**ano5a (Anoctamin), Danio rerio [A0A8M9PHI6]**

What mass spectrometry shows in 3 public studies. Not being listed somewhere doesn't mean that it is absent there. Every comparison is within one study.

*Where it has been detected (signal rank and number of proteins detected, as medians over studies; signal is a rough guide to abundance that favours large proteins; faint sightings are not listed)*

• PAC2 cells  rank 3100 of 6400 (1 study)
• atrium  rank 3100 of 5300 (1 study)
• ventricle  rank 3500 of 5000 (1 study)
• larval trunk  rank 4100 of 6800 (1 study)